**PLA2G7 (Platelet-activating factor acetylhydrolase), Homo sapiens**

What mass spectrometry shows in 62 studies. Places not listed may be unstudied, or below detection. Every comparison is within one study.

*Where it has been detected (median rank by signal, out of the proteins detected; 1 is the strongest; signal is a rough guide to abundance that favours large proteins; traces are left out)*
- microglia  no. 890 of 7200 (1 study)
- blood plasma  no. 340 of 670 (9 studies, middle half 310 to 450)
- seminal plasma  no. 380 of 780 (1 study)
- blood serum  no. 340 of 560 (3 studies, 160 to 750)
- semen  no. 670 of 1800 (1 study)
- carotid atherosclerotic plaque  no. 1200 of 4400 (1 study)
- iPSC-derived macrophages  no. 1700 of 6100 (2 studies, 640 to 2700)
- drain fluid  no. 730 of 1100 (1 study)
- IMR-90 cells  no. 2200 of 7500 (1 study)
- monocyte-derived macrophages  no. 1900 of 5700 (5 studies, 510 to 2800)
- surgical drain fluid  no. 1100 of 1700 (1 study)
- prostate  no. 1400 of 2500 (1 study)
- sperm  no. 2000 of 5000 (5 studies, 1200 to 3100)
- mural thrombus  no. 1200 of 1700 (1 study)
- circulating osteoprogenitor cells  no. 1500 of 2900 (1 study)
- iPSC-derived microglia  no. 2400 of 6500 (3 studies, 1100 to 3000)
- monocytes  no. 1600 of 2800 (1 study)
- VCaP cells  no. 3100 of 6300 (2 studies, 2700 to 3500)
- colon goblet cells  no. 3700 of 6800 (1 study)
- Huh7 cells (Homo sapiens with MERS coronavirus)  no. 3800 of 6900 (1 study)
- Huh7 cells  no. 3900 of 6900 (1 study)
- organotypic epidermis  no. 4100 of 6700 (1 study)
- transplanted colon organoids  no. 4300 of 6700 (1 study)
- A549 cells  no. 4300 of 6500 (1 study)
- BT-549 cells  no. 5000 of 7500 (1 study)

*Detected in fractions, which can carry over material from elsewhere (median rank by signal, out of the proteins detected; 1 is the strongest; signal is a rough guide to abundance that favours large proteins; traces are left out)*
- blood plasma, depleted of abundant proteins  no. 280 of 1600 (7 studies, 200 to 500)
- blood serum, depleted of abundant proteins  no. 280 of 1100 (4 studies, 110 to 300)
- A549 cells, late endosomes (Homo sapiens with Influenza A virus)  no. 840 of 7200 (1 study)
- IMR-90 cells, soluble fraction  no. 1000 of 7100 (1 study)
- LNCaP cells, extracellular vesicles  no. 1100 of 3800 (1 study)

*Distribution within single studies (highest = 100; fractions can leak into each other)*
- fractions of MDA-MB-231 cells: blebbisomes 100, motile vesicles 67, large extracellular vesicles 66, small extracellular vesicles 50

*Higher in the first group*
- subarachnoid hemorrhage vs control [cerebrospinal fluid from human patients]: 2.2× (n=4)
- aneurysm tissue without thrombus vs control aorta [infrarenal abdominal aorta tissue from human adults]: 5× (n=5)
- DOT1L inhibitor plus EZH2 inhibitor vs DMSO [human SU-DHL-6 diffuse large B cell lymphoma cells]: 1.7× (n=4)
- hypoxia vs normoxia, both at pH 6.4 [human SW1222 colorectal cancer cells]: 1.8× (n=3)
- reconditioning with whole blood vs decellularized [tissue-engineered human veins]: 1.7× (n=15)

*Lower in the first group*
- Inflachromene (5 days) vs untreated [proliferative early-passage human IMR90 lung fibroblasts]: 2.2× (n=3)
- serum starvation (0.01% FBS, 1 day) vs complete medium [proliferative early-passage human IMR90 lung fibroblasts]: 3× (n=3)
- IFNγ plus LPS (48 h) vs untreated [macrophages differentiated from human induced pluripotent stem cells]: 1.6× (n=3)
- interleukin-4 (M2a polarisation) vs M-CSF-only control [surface proteins of human monocyte-derived macrophages differentiated in culture from CD14+ blood monocytes]: 2.3× (n=2)

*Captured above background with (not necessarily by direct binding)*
- anti-IGF2BP3 pull-down vs control IgG, DMSO vehicle [anti-IGF2BP3 or control IgG immunoprecipitates from human HCT116 cells]: quantified only in IGF2BP3 DMSO (n=3)
- anti-IGF2BP3 pull-down vs control IgG, tunicamycin [anti-IGF2BP3 or control IgG immunoprecipitates from human HCT116 cells]: quantified only in IGF2BP3 tunicamycin (n=3)
- anti-IGF2BP3 pull-down with RNase wash vs control IgG, DMSO vehicle [anti-IGF2BP3 or control IgG immunoprecipitates from human HCT116 cells]: quantified only in IGF2BP3 DMSO RNase (n=3)
- NS2A BioID vs negative control [BioID proximity-labelled proteins from human T-REx HEK293 cells]: 6.5× (n=3)

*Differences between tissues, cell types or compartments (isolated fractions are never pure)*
- late vs early endosomes, infected without amphotericin B [Homo sapiens A549 cells]: 17× higher (n=3)